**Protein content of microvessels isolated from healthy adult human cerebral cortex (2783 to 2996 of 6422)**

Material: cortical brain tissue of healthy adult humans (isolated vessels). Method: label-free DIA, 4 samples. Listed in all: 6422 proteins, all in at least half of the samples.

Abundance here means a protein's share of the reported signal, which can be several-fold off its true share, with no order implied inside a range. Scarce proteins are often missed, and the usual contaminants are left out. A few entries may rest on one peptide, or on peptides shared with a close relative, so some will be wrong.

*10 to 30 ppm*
Gene name	Accession	Protein name
AAK1	Q2M2I8	AP2-associated protein kinase 1
ABHD17A	Q96GS6	Alpha/beta hydrolase domain-containing protein 17A
ACSF3	Q4G176	Malonate--CoA ligase ACSF3, mitochondrial
ADAM9	Q13443	Disintegrin and metalloproteinase domain-containing protein 9
AEBP1	Q8IUX7	Adipocyte enhancer-binding protein 1
AFAP1L2	Q8N4X5	Actin filament-associated protein 1-like 2
AGFG1	P52594	Arf-GAP domain and FG repeat-containing protein 1
AGO2	Q9UKV8	Protein argonaute-2
ALG1	Q9BT22	Chitobiosyldiphosphodolichol beta-mannosyltransferase
ALG6	Q9Y672	Dolichyl pyrophosphate Man9GlcNAc2 alpha-1,3-glucosyltransferase
API5	Q9BZZ5	Apoptosis inhibitor 5
ARFIP1	P53367	Arfaptin-1
ARHGEF11	O15085	Rho guanine nucleotide exchange factor 11
ARL15	Q9NXU5	ADP-ribosylation factor-like protein 15
ARMCX1	Q9P291	Armadillo repeat-containing X-linked protein 1
ARPC5L	Q9BPX5	Actin-related protein 2/3 complex subunit 5-like protein
ATCAY	Q86WG3	Caytaxin
ATP11A	P98196	Phospholipid-transporting ATPase IH
ATXN10	Q9UBB4	Ataxin-10
B3GLCT	Q6Y288	Beta-1,3-glucosyltransferase
BNIP1	Q12981	Vesicle transport protein SEC20
BTF3	P20290	Transcription factor BTF3
C2CD2	Q9Y426	C2 domain-containing protein 2
C2CD5	Q86YS7	C2 domain-containing protein 5
CAB39	Q9Y376	Calcium-binding protein 39
CACYBP	Q9HB71	Calcyclin-binding protein
CADM1	Q9BY67	Cell adhesion molecule 1
CAMLG	P49069	Guided entry of tail-anchored proteins factor CAMLG
CAPRIN1	Q14444	Caprin-1
CARD19	Q96LW7	Caspase recruitment domain-containing protein 19
CCDC22	O60826	Coiled-coil domain-containing protein 22
CENPVL1/CENPVL3/CENPVL2	A0A0U1RR11	Centromere protein V-like protein 1
CLASP2	O75122	CLIP-associating protein 2
CLCN3	P51790	H(+)/Cl(-) exchange transporter 3
CLIC5	Q9NZA1	Chloride intracellular channel protein 5
CLN8	Q9UBY8	Protein CLN8
CNNM3	Q8NE01	Metal transporter CNNM3
COASY	Q13057	Bifunctional coenzyme A synthase
COX7B	P24311	Cytochrome c oxidase subunit 7B, mitochondrial
CP	P00450	Ceruloplasmin
CPLX2	Q6PUV4	Complexin-2
CPOX	P36551	Oxygen-dependent coproporphyrinogen-III oxidase, mitochondrial
CPSF2	Q9P2I0	Cleavage and polyadenylation specificity factor subunit 2
CRTAP	O75718	Cartilage-associated protein
CSTF2	P33240	Cleavage stimulation factor subunit 2
CUL3	Q13618	Cullin-3
CUL5	Q93034	Cullin-5
CYP7B1	O75881	Cytochrome P450 7B1
CYTH3	O43739	Cytohesin-3
DAAM2	Q86T65	Disheveled-associated activator of morphogenesis 2
DEGS2	Q6QHC5	Sphingolipid delta(4)-desaturase/C4-monooxygenase DES2
DENND1A	Q8TEH3	DENN domain-containing protein 1A
DHODH	Q02127	Dihydroorotate dehydrogenase (quinone), mitochondrial
DHTKD1	Q96HY7	2-oxoadipate dehydrogenase complex component E1
DTNA	Q9Y4J8	Dystrobrevin alpha
ECM1	Q16610	Extracellular matrix protein 1
ECSCR	Q19T08	Endothelial cell-specific chemotaxis regulator
EDNRA	P25101	Endothelin-1 receptor
EEA1	Q15075	Early endosome antigen 1
EEF1E1	O43324	Eukaryotic translation elongation factor 1 epsilon-1
EIF3K	Q9UBQ5	Eukaryotic translation initiation factor 3 subunit K
EIF4G1	Q04637	Eukaryotic translation initiation factor 4 gamma 1
EMC10	Q5UCC4	ER membrane protein complex subunit 10
EPM2AIP1	Q7L775	EPM2A-interacting protein 1
ERGIC2	Q96RQ1	Endoplasmic reticulum-Golgi intermediate compartment protein 2
ETF1	P62495	Eukaryotic peptide chain release factor subunit 1
EVA1B	Q9NVM1	Protein eva-1 homolog B
EXOSC4	Q9NPD3	Exosome complex component RRP41
F3	P13726	Tissue factor
FAU	P62861	Ubiquitin-like FUBI-ribosomal protein eS30 fusion protein
FGF12	P61328	Fibroblast growth factor 12
FHL3	Q13643	Four and a half LIM domains protein 3
FKBP5	Q13451	Peptidyl-prolyl cis-trans isomerase FKBP5
FMNL3	Q8IVF7	Formin-like protein 3
GABRA1	P14867	Gamma-aminobutyric acid receptor subunit alpha-1
GALK1	P51570	Galactokinase
GLCE	O94923	D-glucuronyl C5-epimerase
GLE1	Q53GS7	mRNA export factor GLE1
GNL1	P36915	Guanine nucleotide-binding protein-like 1
GP1BB	P13224	Platelet glycoprotein Ib beta chain
GPHN	Q9NQX3	Gephyrin
HDHD2	Q9H0R4	Haloacid dehalogenase-like hydrolase domain-containing protein 2
HGSNAT	Q68CP4	Heparan-alpha-glucosaminide N-acetyltransferase
HINT1	P49773	Adenosine 5'-monophosphoramidase HINT1
HOMER2	Q9NSB8	Homer protein homolog 2
IGHG4	P01861	Immunoglobulin heavy constant gamma 4
IGKV3D-11/IGKV3-11	A0A0A0MRZ8	Immunoglobulin kappa variable 3D-11
IMP3	Q9NV31	U3 small nucleolar ribonucleoprotein protein IMP3
IQGAP2	Q13576	Ras GTPase-activating-like protein IQGAP2
ITGAM	P11215	Integrin alpha-M
KANK1	Q14678	KN motif and ankyrin repeat domain-containing protein 1
KIF1A	Q12756	Kinesin-like protein KIF1A
LARS2	Q15031	Leucine--tRNA ligase, mitochondrial
LDAH	Q9H6V9	Lipid droplet-associated hydrolase
LRIG1	Q96JA1	Leucine-rich repeats and immunoglobulin-like domains protein 1
LRRTM3	Q86VH5	Leucine-rich repeat transmembrane neuronal protein 3
LSM7	Q9UK45	U6 snRNA-associated Sm-like protein LSm7
LUC7L2	Q9Y383	Putative RNA-binding protein Luc7-like 2
MAGI2	Q86UL8	Membrane-associated guanylate kinase, WW and PDZ domain-containing protein 2
MAPRE2	Q15555	Microtubule-associated protein RP/EB family member 2
MARCHF5	Q9NX47	E3 ubiquitin-protein ligase MARCHF5
MARK2	Q7KZI7	Serine/threonine-protein kinase MARK2
MCCC2	Q9HCC0	Methylcrotonoyl-CoA carboxylase beta chain, mitochondrial
MDN1	Q9NU22	Midasin
MEST	Q5EB52	Mesoderm-specific transcript homolog protein
MGAT2	Q10469	Alpha-1,6-mannosyl-glycoprotein 2-beta-N-acetylglucosaminyltransferase
MLYCD	O95822	Malonyl-CoA decarboxylase, mitochondrial
MRC1	P22897	Macrophage mannose receptor 1
MRPL15	Q9P015	Large ribosomal subunit protein uL15m
MRPL19	P49406	Large ribosomal subunit protein bL19m
MRPL3	P09001	Large ribosomal subunit protein uL3m
MRPL38	Q96DV4	Large ribosomal subunit protein mL38
MRPS34	P82930	Small ribosomal subunit protein mS34
MTAP	Q13126	S-methyl-5'-thioadenosine phosphorylase
MYORG	Q6NSJ0	Myogenesis-regulating glycosidase
NAPRT	Q6XQN6	Nicotinate phosphoribosyltransferase
NBAS	A2RRP1	NBAS subunit of NRZ tethering complex
NDC80	O14777	Kinetochore protein NDC80 homolog
NDUFAF7	Q7L592	Protein arginine methyltransferase NDUFAF7, mitochondrial
NECAP2	Q9NVZ3	Adaptin ear-binding coat-associated protein 2
NEDD4L	Q96PU5	E3 ubiquitin-protein ligase NEDD4-like
NFU1	Q9UMS0	NFU1 iron-sulfur cluster scaffold homolog, mitochondrial
NKRF	O15226	NF-kappa-B-repressing factor
NRXN3	Q9Y4C0	Neurexin-3
NT5DC2	Q9H857	5'-nucleotidase domain-containing protein 2
NUDCD3	Q8IVD9	NudC domain-containing protein 3
NUDT5	Q9UKK9	ADP-sugar pyrophosphatase
NUMB	P49757	Protein numb homolog
NUMBL	Q9Y6R0	Numb-like protein
P2RY12	Q9H244	P2Y purinoceptor 12
PALMD	Q9NP74	Palmdelphin
PBDC1	Q9BVG4	Protein PBDC1
PEX3	P56589	Peroxisomal biogenesis factor 3
PGAP1	Q75T13	GPI inositol-deacylase
PGAP4	Q9BRR3	GPI-N-acetylgalactosamine transferase PGAP4
PGM2L1	Q6PCE3	Glucose 1,6-bisphosphate synthase
PHKB	Q93100	Phosphorylase b kinase regulatory subunit beta
PIK3C3	Q8NEB9	Phosphatidylinositol 3-kinase catalytic subunit type 3
PIP4P2	Q8N4L2	Type 2 phosphatidylinositol 4,5-bisphosphate 4-phosphatase
PITHD1	Q9GZP4	PITH domain-containing protein 1
PITPNB	P48739	Phosphatidylinositol transfer protein beta isoform
PLD1	Q13393	Phospholipase D1
PLOD1	Q02809	Procollagen-lysine,2-oxoglutarate 5-dioxygenase 1
PLXNA4	Q9HCM2	Plexin-A4
PNPLA8	Q9NP80	Calcium-independent phospholipase A2-gamma
PODN	Q7Z5L7	Podocan
POFUT1	Q9H488	GDP-fucose protein O-fucosyltransferase 1
PPARD	Q03181	Peroxisome proliferator-activated receptor delta
PPP5C	P53041	Serine/threonine-protein phosphatase 5
PRKACB	P22694	cAMP-dependent protein kinase catalytic subunit beta
PROM1	O43490	Prominin-1
PSEN1	P49768	Presenilin-1
PSMB5	P28074	Proteasome subunit beta type-5
PTDSS1	P48651	Phosphatidylserine synthase 1
PTPN23	Q9H3S7	Tyrosine-protein phosphatase non-receptor type 23
PVR	P15151	Poliovirus receptor
RAB22A	Q9UL26	Ras-related protein Rab-22A
RAB3GAP1	Q15042	Rab3 GTPase-activating protein catalytic subunit
RB1CC1	Q8TDY2	RB1-inducible coiled-coil protein 1
RBBP7	Q16576	Histone-binding protein RBBP7
RELCH	Q9P260	RAB11-binding protein RELCH
RGS7	P49802	Regulator of G-protein signaling 7
RPF2	Q9H7B2	Ribosome production factor 2 homolog
RRAGA	Q7L523	Ras-related GTP-binding protein A
SAMHD1	Q9Y3Z3	Deoxynucleoside triphosphate triphosphohydrolase SAMHD1
SCAI	Q8N9R8	Protein SCAI
SCFD2	Q8WU76	Sec1 family domain-containing protein 2
SDCBP	O00560	Syntenin-1
SDHC	Q99643	Succinate dehydrogenase cytochrome b560 subunit, mitochondrial
SEC24B	O95487	Protein transport protein Sec24B
SEMA3G	Q9NS98	Semaphorin-3G
SGPP1	Q9BX95	Sphingosine-1-phosphate phosphatase 1
SGSH	P51688	N-sulphoglucosamine sulphohydrolase
SHANK3	Q9BYB0	SH3 and multiple ankyrin repeat domains protein 3
SIRT5	Q9NXA8	NAD-dependent protein deacylase sirtuin-5, mitochondrial
SLC15A3	Q8IY34	Solute carrier family 15 member 3
SNCB	Q16143	Beta-synuclein
SNCG	O76070	Gamma-synuclein
SNRPC	P09234	U1 small nuclear ribonucleoprotein C
SNRPE	P62304	Small nuclear ribonucleoprotein E
SNX4	O95219	Sorting nexin-4
STAT1	P42224	Signal transducer and activator of transcription 1-alpha/beta
STK24	Q9Y6E0	Serine/threonine-protein kinase 24
STUB1	Q9UNE7	E3 ubiquitin-protein ligase CHIP
STX18	Q9P2W9	Syntaxin-18
SUGT1	Q9Y2Z0	Protein SGT1 homolog
TBCC	Q15814	Tubulin-specific chaperone C
TCOF1	Q13428	Treacle protein
TEX264	Q9Y6I9	Testis-expressed protein 264
TFB1M	Q8WVM0	Dimethyladenosine transferase 1, mitochondrial
TGFBI	Q15582	Transforming growth factor-beta-induced protein ig-h3
TKFC	Q3LXA3	Triokinase/FMN cyclase
TM9SF1	O15321	Transmembrane 9 superfamily member 1
TMC7	Q7Z402	Transmembrane channel-like protein 7
TMEM106B	Q9NUM4	Transmembrane protein 106B
TNXB	P22105	Tenascin-X
TPCN1	Q9ULQ1	Two pore channel protein 1
TPST2	O60704	Protein-tyrosine sulfotransferase 2
TRIM25	Q14258	E3 ubiquitin/ISG15 ligase TRIM25
TRIM27	P14373	Zinc finger protein RFP
TRIO	O75962	Triple functional domain protein
TRRAP	Q9Y4A5	Transformation/transcription domain-associated protein
TTC1	Q99614	Tetratricopeptide repeat protein 1
TTR	P02766	Transthyretin
TUBB2B	Q9BVA1	Tubulin beta-2B chain
UACA	Q9BZF9	Uveal autoantigen with coiled-coil domains and ankyrin repeats
UTP14A	Q9BVJ6	U3 small nucleolar RNA-associated protein 14 homolog A
VAMP3	Q15836	Vesicle-associated membrane protein 3
VAMP7	P51809	Vesicle-associated membrane protein 7
VKORC1	Q9BQB6	Vitamin K epoxide reductase complex subunit 1
WASL	O00401	Actin nucleation-promoting factor WASL
WTAP	Q15007	Pre-mRNA-splicing regulator WTAP
YEATS4	O95619	YEATS domain-containing protein 4
ZFPL1	O95159	Zinc finger protein-like 1